Title: TG 18:0_32:2

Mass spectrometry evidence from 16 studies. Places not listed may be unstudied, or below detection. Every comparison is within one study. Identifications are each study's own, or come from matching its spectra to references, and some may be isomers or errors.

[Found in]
- blood plasma (Homo sapiens) | 4 studies
- liver (Mus musculus) | 2 studies
- blood serum (Bos taurus) | 1 study
- blood serum (Homo sapiens) | 1 study
- adipose stem cells (Homo sapiens) | 1 study
- umbilical cord blood plasma (Homo sapiens) | 1 study
- MCF-7 cells (Homo sapiens) | 1 study
- T-47D cells (Homo sapiens) | 1 study
- A549 cells (Homo sapiens) | 1 study
- bone marrow-derived macrophages (Mus musculus) | 1 study
- liver tumor (Mus musculus) | 1 study
- blood plasma (Mus musculus) | 1 study
- white adipose tissue (Myotis lucifugus) | 1 study

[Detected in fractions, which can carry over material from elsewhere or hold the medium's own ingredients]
- SH-SY5Y cells, endolysosomes (Homo sapiens) | 1 study

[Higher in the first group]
- plasma of mice bearing A375 human melanoma xenografts; long-chain triglyceride ketogenic diet vs control diet: 7-fold (n=11)
- plasma of mice bearing A375 human melanoma xenografts; LCT-MCT ketogenic diet vs control diet: 5.9-fold (n=10)
- plasma of mice bearing WM3000 human melanoma xenografts; long-chain triglyceride ketogenic diet vs control diet: 14-fold (n=12)
- plasma of mice bearing WM3000 human melanoma xenografts; LCT-MCT ketogenic diet vs control diet: 11-fold (n=12); this study has 3 more such comparisons
- bone marrow-derived macrophages from male C57BL/6J mice; TLR2 ligand (48 h) vs no ligand, both preloaded with acetylated LDL: 1.6-fold (n=4)
- bone marrow-derived macrophages from male C57BL/6J mice; TLR3 ligand (48 h) vs no ligand, both preloaded with acetylated LDL: 4.1-fold (n=4)
- bone marrow-derived macrophages from male C57BL/6J mice; TLR4 ligand (48 h) vs no ligand, both preloaded with acetylated LDL: 5.8-fold (n=4)
- bone marrow-derived macrophages from male C57BL/6J mice; TLR7 ligand (48 h) vs no ligand, both preloaded with acetylated LDL: 4.1-fold (n=4)
- bone marrow-derived macrophages from male C57BL/6J mice; TLR9 ligand (48 h) vs no ligand, both preloaded with acetylated LDL: 1.6-fold (n=4)
- bone marrow-derived macrophages differentiated in culture from C57BL/6J mice; TLR2 ligand (24 h) vs untreated: 1.9-fold (n=4)
- bone marrow-derived macrophages differentiated in culture from C57BL/6J mice; TLR3 ligand (24 h) vs untreated: 1.5-fold (n=4)
- bone marrow-derived macrophages differentiated in culture from C57BL/6J mice; TLR4 ligand (24 h) vs untreated: 1.6-fold (n=4)
- bone marrow-derived macrophages differentiated in culture from C57BL/6J mice; TLR7 ligand (24 h) vs untreated: 1.9-fold (n=4); this study has 6 more such comparisons
- bone marrow-derived macrophages from C57BL/6J mice; TLR2 ligand (48 h) vs untreated: 3.6-fold (n=4)
- bone marrow-derived macrophages from C57BL/6J mice; TLR3 ligand (48 h) vs untreated: 22-fold (n=4)
- bone marrow-derived macrophages from C57BL/6J mice; TLR4 ligand (48 h) vs untreated: 13-fold (n=4)
- bone marrow-derived macrophages from C57BL/6J mice; TLR7 ligand (48 h) vs untreated: 14-fold (n=4); this study has 2 more such comparisons
- bone marrow-derived macrophages from C57BL/6J mice, wild-type; interferon-gamma vs untreated: 1.6-fold (n=4)
- bone marrow-derived macrophages from C57BL/6J mice, wild-type; TLR3 ligand vs untreated: 7.2-fold (n=4)
- bone marrow-derived macrophages from C57BL/6J mice, wild-type; TLR4 ligand vs untreated: 5.4-fold (n=4)
- bone marrow-derived macrophages from C57BL/6J mice, wild-type; TLR4 ligand plus interferon-gamma vs untreated: 16-fold (n=4)
- liver of adult male C57BL/6N mice; high fat diet vs control diet, both PBS injected: 5-fold (n=4)
- liver of adult male mice; chronic 10% CCl4 vs olive oil control: 1.6-fold (n=6)
- human MCF-7 breast cancer cells; giredestrant (2 days) vs DMSO: 1.5-fold (n=4)
- human MCF-7 breast cancer cells; giredestrant (1 nM, 7 days) vs DMSO: 1.5-fold (n=4)
- human MCF-7 breast cancer cells; giredestrant plus palbociclib (7 days) vs DMSO: 3.4-fold (n=4)

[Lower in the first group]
- human T-47D breast cancer cells; giredestrant (1 nM, 7 days) vs DMSO: 1.5-fold (n=4)
- human T-47D breast cancer cells; giredestrant plus palbociclib (7 days) vs DMSO: 2-fold (n=4)